CG15293 (Uncharacterized protein, isoform A), Drosophila melanogaster

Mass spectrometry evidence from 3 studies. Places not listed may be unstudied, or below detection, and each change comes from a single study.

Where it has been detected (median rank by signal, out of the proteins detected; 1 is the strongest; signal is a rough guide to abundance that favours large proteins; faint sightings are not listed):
* female reproductive tract [no. 340 of 1700 (1 study)]
* whole body [no. 1400 of 3100 (1 study)]

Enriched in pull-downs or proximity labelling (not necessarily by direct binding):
* Golgi Mgat2-TurboID vs lacZ control without TurboID [biotinylated proteins pulled down from larval hemolymph of Drosophila melanogaster expressing a biotin ligase in the fat body]: 34× (n=3)
* Golgi Mgat2-TurboID vs cytosolic V5-TurboID [biotinylated proteins pulled down from larval hemolymph of Drosophila melanogaster expressing a biotin ligase in the fat body]: 48× (n=3)
* ER BirA*G3-ER vs lacZ control without TurboID [biotinylated proteins pulled down from larval hemolymph of Drosophila melanogaster expressing a biotin ligase in the fat body]: 12× (n=3)